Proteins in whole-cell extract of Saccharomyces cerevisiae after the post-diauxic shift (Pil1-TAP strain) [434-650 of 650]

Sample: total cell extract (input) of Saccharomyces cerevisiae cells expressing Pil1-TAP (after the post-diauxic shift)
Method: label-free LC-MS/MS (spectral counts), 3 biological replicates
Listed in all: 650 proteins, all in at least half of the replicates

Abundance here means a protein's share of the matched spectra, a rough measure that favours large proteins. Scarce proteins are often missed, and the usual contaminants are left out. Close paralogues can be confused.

Ribosome-associated molecular chaperone SSB1 (SSB1): 410 ppm; Leucine aminopeptidase 2 (LAP2): 410 ppm; Rho GDP-dissociation inhibitor (RDI1): 410 ppm; Restriction of telomere capping protein 3 (RTC3): 400 ppm; Eukaryotic translation initiation factor 5B (FUN12): 400 ppm; Small ribosomal subunit protein eS26A (RPS26A/RPS26B): 400 ppm; 26S proteasome regulatory subunit RPN2 (RPN2): 400 ppm; T-complex protein 1 subunit gamma (CCT3): 400 ppm; Eukaryotic translation initiation factor 2 subunit gamma (GCD11): 400 ppm; Rab GDP-dissociation inhibitor (GDI1): 400 ppm; Glutaredoxin-2 (GRX2): 400 ppm; Cytochrome b-c1 complex subunit Rieske, mitochondrial (RIP1): 400 ppm; Heat shock protein homolog SSE2 (SSE2): 400 ppm; Proliferating cell nuclear antigen (POL30): 400 ppm; DNA-directed RNA polymerases I, II, and III subunit RPABC3 (RPB8): 390 ppm; Rotenone-insensitive NADH-ubiquinone oxidoreductase, mitochondrial (NDI1): 390 ppm; Eukaryotic translation initiation factor 3 subunit G (TIF35): 390 ppm; Mitochondrial acidic protein MAM33 (MAM33): 390 ppm; Tubulin-specific chaperone A (RBL2): 390 ppm.
26S proteasome regulatory subunit RPN6 (RPN6): 390 ppm; Adenylyl cyclase-associated protein (SRV2): 390 ppm; Tropomyosin-2 (TPM2): 390 ppm; 26S proteasome regulatory subunit RPN1 (RPN1): 380 ppm, found in 2 of 3; Nicotinate phosphoribosyltransferase (NPT1): 380 ppm, found in 2 of 3; Carboxypeptidase S (CPS1): 380 ppm, found in 2 of 3; Histone H4 (HHF1): 360 ppm; Glutathione reductase (GLR1): 360 ppm; Peroxisomal 2,4-dienoyl-CoA reductase SPS19 [(3E)-enoyl-CoA-producing] (SPS19): 360 ppm; Eukaryotic translation initiation factor 1A (TIF11): 360 ppm; Ubiquitin-like protein SMT3 (SMT3): 360 ppm; Tubulin alpha-1 chain (TUB1): 360 ppm; General transcriptional corepressor TUP1 (TUP1): 360 ppm; Glycerol-1-phosphate phosphohydrolase 2 (GPP2/GPP1): 360 ppm, found in 2 of 3; Mitochondrial protein import protein MAS5 (YDJ1): 350 ppm; ATP-dependent helicase ULS1 (ULS1): 350 ppm; Flavoprotein-like protein YCP4 (YCP4): 350 ppm; Argininosuccinate synthase (ARG1): 350 ppm; F(1)-ATPase inhibitor IF(1), mitochondrial (INH1): 350 ppm.
Acetyl-coenzyme A synthetase 2 (ACS2): 350 ppm; Prefoldin subunit 6 (YKE2): 350 ppm; Vacuolar protein sorting-associated protein 1 (VPS1): 350 ppm; Ribose-5-phosphate isomerase (RKI1): 340 ppm; ABC transporter ATP-binding protein ARB1 (ARB1): 340 ppm; Dolichol-phosphate mannosyltransferase (DPM1): 340 ppm; ATP-dependent RNA helicase DED1 (DED1/DBP2): 340 ppm; T-complex protein 1 subunit alpha (TCP1): 340 ppm; D-3-phosphoglycerate dehydrogenase 1 (SER3/SER33): 340 ppm; Respiratory growth induced protein 2 (RGI2): 340 ppm; Actin-related protein 2 (ARP2): 340 ppm; Ribulose-phosphate 3-epimerase (RPE1): 340 ppm; Pyruvate dehydrogenase complex protein X component, mitochondrial (PDX1): 340 ppm; Sterol 24-C-methyltransferase ERG6 (ERG6): 340 ppm; Glycogen debranching enzyme (GDB1): 340 ppm; Aspartyl aminopeptidase 4 (APE4): 330 ppm; Polyol phosphate phosphatase PYP1 (PYP1): 330 ppm, found in 2 of 3; Methylenetetrahydrofolate dehydrogenase [NAD(+)] (MTD1): 330 ppm, found in 2 of 3; Ubiquitin carboxyl-terminal hydrolase RPN11 (RPN11): 320 ppm, found in 2 of 3.
Eukaryotic translation initiation factor 5 (TIF5): 320 ppm, found in 2 of 3; Small ribosomal subunit protein eS30A (RPS30A/RPS30B): 320 ppm, found in 2 of 3; Pyridoxamine 5'-phosphate oxidase (PDX3): 310 ppm, found in 2 of 3; Fimbrin (SAC6): 310 ppm; GrpE protein homolog, mitochondrial (MGE1): 310 ppm; Uncharacterized protein YBR085C-A (YBR085C-A): 310 ppm; Myosin light chain 1 (MLC1): 310 ppm; Protein PET10 (PET10): 300 ppm, found in 2 of 3; Threonine dehydratase, mitochondrial (ILV1): 300 ppm, found in 2 of 3; Hsp90 co-chaperone Cdc37 (CDC37): 300 ppm; Ran GTPase-activating protein 1 (RNA1): 300 ppm; Eukaryotic translation initiation factor 4E (CDC33): 290 ppm; 26S proteasome regulatory subunit 7 homolog (RPT1): 290 ppm; Single-stranded DNA-binding protein RIM1, mitochondrial (RIM1): 290 ppm; Isopentenyl-diphosphate delta-isomerase (IDI1): 290 ppm; Damage-control phosphatase YMR027W (YMR027W): 290 ppm; Reticulon-like protein 1 (RTN1): 290 ppm; Repressible acid phosphatase (PHO5/PHO3): 290 ppm; Translation machinery-associated protein 22 (TMA22): 290 ppm.
Phospho-2-dehydro-3-deoxyheptonate aldolase, phenylalanine-inhibited (ARO3): 280 ppm; Phosphoglucomutase 1 (PGM1): 280 ppm; Monothiol glutaredoxin-4 (GRX4/GRX3): 280 ppm; Maintenance of telomere capping protein 1 (MTC1): 280 ppm; Cytosine deaminase (FCY1): 280 ppm; Protein THO1 (THO1): 280 ppm; Small ribosomal subunit protein eS1A (RPS1A): 280 ppm; Diphosphomevalonate decarboxylase (MVD1): 280 ppm; Coatomer subunit epsilon (SEC28): 280 ppm; 1,3-beta-glucanosyltransferase GAS1 (GAS1): 280 ppm; Translation initiation factor RLI1 (RLI1): 280 ppm; 13 kDa ribonucleoprotein-associated protein (SNU13): 280 ppm; Homoisocitrate dehydrogenase, mitochondrial (LYS12): 280 ppm; V-type proton ATPase subunit a, vacuolar isoform (VPH1): 280 ppm; Small ribosomal subunit protein uS3m (VAR1): 280 ppm; (R,R)-butanediol dehydrogenase (BDH1): 280 ppm; 6-phosphogluconolactonase 3 (SOL3): 280 ppm; Regulator of calcineurin 2 (RCN2): 280 ppm; Vacuolar-sorting protein SNF7 (SNF7): 280 ppm.
F-actin-capping protein subunit beta (CAP2): 280 ppm; MICOS complex subunit MIC10 (MIC10): 270 ppm, found in 2 of 3; Uncharacterized protein YLR257W (YLR257W): 270 ppm, found in 2 of 3; Glutathione synthetase GSH2 (GSH2): 270 ppm, found in 2 of 3; Ubiquitin-like protein MDY2 (MDY2): 270 ppm, found in 2 of 3; Protein SSD1 (SSD1): 270 ppm, found in 2 of 3; ATP synthase subunit f, mitochondrial (ATP17): 270 ppm, found in 2 of 3; Large ribosomal subunit protein eL34B (RPL34B/RPL34A): 270 ppm, found in 2 of 3; Co-chaperone protein SBA1 (SBA1): 270 ppm, found in 2 of 3; Meiotic sister chromatid recombination protein 1 (MSC1): 250 ppm, found in 2 of 3; Homocysteine S-methyltransferase 2 (SAM4): 250 ppm, found in 2 of 3; 26S proteasome regulatory subunit RPN5 (RPN5): 240 ppm, found in 2 of 3; High-affinity hexose transporter HXT6 (HXT6): 240 ppm, found in 2 of 3; Vacuolar transporter chaperone complex subunit 4 (VTC4): 240 ppm; RNA annealing protein YRA1 (YRA1): 240 ppm; Methionine aminopeptidase 1 (MAP1): 240 ppm; Cell wall protein ECM33 (ECM33): 240 ppm; Probable ATP-dependent kinase TDA10 (TDA10): 240 ppm; Aldehyde dehydrogenase [NAD(P)+] 1 (ALD2/ALD3): 240 ppm.
Actin-related protein 2/3 complex subunit 5 (ARC15): 240 ppm, found in 2 of 3; Protein HRI1 (HRI1): 240 ppm, found in 2 of 3; Succinate dehydrogenase [ubiquinone] iron-sulfur subunit, mitochondrial (SDH2): 240 ppm, found in 2 of 3; S-adenosylmethionine synthase 2 (SAM2): 240 ppm, found in 2 of 3; Glutamine-dependent NAD(+) synthetase (QNS1): 240 ppm, found in 2 of 3; Protein phosphatase 1 regulatory subunit SDS22 (SDS22): 230 ppm; Invertase 2 (SUC2): 230 ppm; Alpha-mannosidase (AMS1): 230 ppm; Oxysterol-binding protein homolog 4 (KES1): 230 ppm; Uncharacterized protein YBR053C (YBR053C): 230 ppm; Protein transport protein SEC31 (SEC31): 230 ppm; Protein arginine N-methyltransferase SFM1 (SFM1): 230 ppm; Protein MLP1 (MLP1): 230 ppm; NAD(P)H-hydrate epimerase (NNR1): 230 ppm; Protein transport protein SEC13 (SEC13): 230 ppm; Ribose-phosphate pyrophosphokinase 1 (PRS1): 230 ppm; ATP synthase subunit epsilon, mitochondrial (ATP15): 230 ppm; Aspartokinase (HOM3): 230 ppm; F(1)-ATPase inhibitor STF1, mitochondrial (STF1): 230 ppm.
Glycerol-3-phosphate dehydrogenase [NAD(+)] 2, mitochondrial (GPD2): 230 ppm; Eukaryotic translation initiation factor 3 subunit I (TIF34): 230 ppm; 26S proteasome regulatory subunit RPN9 (RPN9): 230 ppm; Protein phosphatase 2C homolog 3 (PTC3/PTC2): 230 ppm; LSM complex subunit LSM5 (LSM5): 230 ppm; Ras-related protein SEC4 (SEC4/YPT6): 230 ppm; Oxysterol-binding protein homolog 7 (OSH7/OSH6): 230 ppm; Aldehyde dehydrogenase 5, mitochondrial (ALD5): 230 ppm; Uncharacterized protein YLR179C (YLR179C): 230 ppm; Calcium/calmodulin-dependent protein kinase I (CMK1): 230 ppm; Putative carboxymethylenebutenolidase (YDL086W): 230 ppm, found in 2 of 3; Adenine phosphoribosyltransferase 1 (APT1): 220 ppm, found in 2 of 3; Mitochondrial 2-methylisocitrate lyase ICL2 (ICL2): 220 ppm, found in 2 of 3; Eukaryotic translation initiation factor 3 subunit A (RPG1): 220 ppm, found in 2 of 3; 26S proteasome regulatory subunit RPN8 (RPN8): 220 ppm, found in 2 of 3; DNA-directed RNA polymerases I, II, and III subunit RPABC2 (RPO26): 220 ppm, found in 2 of 3; ATP synthase subunit e, mitochondrial (TIM11): 220 ppm, found in 2 of 3; Dolichyl-phosphate-mannose--protein mannosyltransferase 2 (PMT2): 220 ppm, found in 2 of 3; Argininosuccinate lyase (ARG4): 220 ppm, found in 2 of 3.
Importin subunit beta-1 (KAP95): 220 ppm, found in 2 of 3; Saccharolysin (PRD1): 220 ppm, found in 2 of 3; Eukaryotic translation initiation factor 3 subunit C (NIP1): 220 ppm, found in 2 of 3; 3-ketoacyl-CoA thiolase, peroxisomal (POT1): 220 ppm, found in 2 of 3; Ceramide-binding protein SVF1 (SVF1): 220 ppm, found in 2 of 3; Coatomer subunit beta' (SEC27): 210 ppm, found in 2 of 3; Histone H2A.1 (HTA1/HTA2): 190 ppm, found in 2 of 3; Protein PBDC1 homolog (YPL225W): 190 ppm, found in 2 of 3; LSM complex subunit LSM6 (LSM6): 190 ppm, found in 2 of 3; Cytochrome c1, heme protein, mitochondrial (CYT1): 190 ppm, found in 2 of 3; 1,4-alpha-glucan-branching enzyme (GLC3): 190 ppm, found in 2 of 3; Histone H3 (HHT1): 190 ppm, found in 2 of 3; Prenylated Rab acceptor 1 (YIP3): 190 ppm, found in 2 of 3; Cruciform DNA-recognizing protein 1 (CRP1): 190 ppm, found in 2 of 3; Cu(2+) suppressing and bleomycin sensitive protein 1 (CUB1): 190 ppm, found in 2 of 3; DNA-directed RNA polymerase II subunit RPB1 (RPO21): 180 ppm, found in 2 of 3; MICOS complex subunit MIC60 (MIC60): 180 ppm, found in 2 of 3; ATP-dependent RNA helicase DHH1 (DHH1): 180 ppm, found in 2 of 3; Protein BNI1 (BNI1): 180 ppm, found in 2 of 3.
GTP-binding protein YPT1 (YPT1): 180 ppm, found in 2 of 3; Alpha-soluble NSF attachment protein (SEC17): 180 ppm, found in 2 of 3; Proteasome subunit beta type-2 (PUP1): 180 ppm, found in 2 of 3; Coatomer subunit alpha (COP1): 180 ppm, found in 2 of 3; Reduced viability upon starvation protein 161 (RVS161): 180 ppm, found in 2 of 3; Protein CAJ1 (CAJ1): 180 ppm, found in 2 of 3; Translation machinery-associated protein 20 (TMA20): 180 ppm, found in 2 of 3; 3,4-dihydroxy-2-butanone 4-phosphate synthase (RIB3): 170 ppm; Cytochrome c oxidase subunit 1 (COX1/AI3/AI5_ALPHA): 170 ppm; Histone H2B.1 (HTB1/HTB2): 170 ppm; Eukaryotic translation initiation factor 3 subunit B (PRT1): 170 ppm; L-2-aminoadipate reductase (LYS2): 170 ppm; Homoserine kinase (THR1): 170 ppm; Actin-related protein 3 (ARP3): 170 ppm; Mitochondrial import receptor subunit TOM70 (TOM70): 170 ppm; 4-aminobutyrate aminotransferase (UGA1): 170 ppm; Mediator of RNA polymerase II transcription subunit 14 (RGR1): 170 ppm; Actin cytoskeleton-regulatory complex protein PAN1 (PAN1): 170 ppm; DNA damage-inducible protein 1 (DDI1): 170 ppm.
RuvB-like protein 1 (RVB1): 170 ppm; Autophagy protein 16 (ATG16): 170 ppm; Transaminated amino acid decarboxylase (ARO10): 170 ppm; Tryptophan--tRNA ligase, cytoplasmic (WRS1): 170 ppm; Proteasome subunit alpha type-5 (PUP2): 170 ppm, found in 2 of 3; Altered inheritance of mitochondria protein 41, mitochondrial (AIM41): 170 ppm, found in 2 of 3; T-complex protein 1 subunit zeta (CCT6): 170 ppm, found in 2 of 3; V-type proton ATPase subunit D (VMA8): 170 ppm, found in 2 of 3; ATP synthase subunit delta, mitochondrial (ATP16): 170 ppm, found in 2 of 3; Proteasome subunit alpha type-2 (PRE8): 160 ppm, found in 2 of 3; Acyl carrier protein, mitochondrial (ACP1): 160 ppm, found in 2 of 3; Deoxyhypusine hydroxylase (LIA1): 160 ppm, found in 2 of 3; Inosine triphosphate pyrophosphatase (HAM1): 160 ppm, found in 2 of 3; Nicotinate-nucleotide pyrophosphorylase [carboxylating] (BNA6): 160 ppm, found in 2 of 3; Stress protein DDR48 (DDR48): 160 ppm, found in 2 of 3; Glutathione S-transferase 1 (GTT1): 160 ppm, found in 2 of 3; ADP-ribosylation factor GTPase-activating protein GLO3 (GLO3): 160 ppm, found in 2 of 3; Anthranilate synthase component 1 (TRP2): 160 ppm, found in 2 of 3; Peptide methionine sulfoxide reductase (MXR1): 160 ppm, found in 2 of 3.
Pyruvate decarboxylase isozyme 2 (PDC5): 160 ppm, found in 2 of 3; Cytochrome c oxidase subunit 2 (COX2): 160 ppm, found in 2 of 3; Imidazole glycerol phosphate synthase hisHF (HIS7): 160 ppm, found in 2 of 3; Uncharacterized protein YML079W (YML079W): 160 ppm, found in 2 of 3; 26S proteasome regulatory subunit RPN7 (RPN7): 160 ppm, found in 2 of 3; Eukaryotic translation initiation factor 2 subunit alpha (SUI2): 160 ppm, found in 2 of 3; Kynureninase (BNA5): 160 ppm, found in 2 of 3; Nucleolar protein 58 (NOP58): 160 ppm, found in 2 of 3.